# Arabidopsis thaliana UCRQ-1 – Cytochrome b-c1 complex subunit 8-1, mitochondrial [Q9SG91]

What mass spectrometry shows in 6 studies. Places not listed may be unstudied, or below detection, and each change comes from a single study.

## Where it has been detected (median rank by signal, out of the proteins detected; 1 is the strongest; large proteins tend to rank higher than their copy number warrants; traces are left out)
root | no. 1000 of 6200 (2 studies, 360 to 1600)
seed | no. 1200 of 7800 (1 study)
leaf | no. 2500 of 4300 (1 study)

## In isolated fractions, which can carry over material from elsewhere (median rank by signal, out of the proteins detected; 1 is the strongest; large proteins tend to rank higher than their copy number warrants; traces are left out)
shoot, thylakoids | no. 540 of 2600 (1 study)

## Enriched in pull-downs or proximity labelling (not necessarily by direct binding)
streptavidin pull-downs from 7-day-old Arabidopsis thaliana seedlings expressing TurboID-Venus-ROP6 vs streptavidin pull-downs from 7-day-old Arabidopsis thaliana seedlings expressing TurboID-YFP | TurboID-ROP6 pull-down vs TurboID-YFP alone, both IAA-treated | 2.6x (n=3)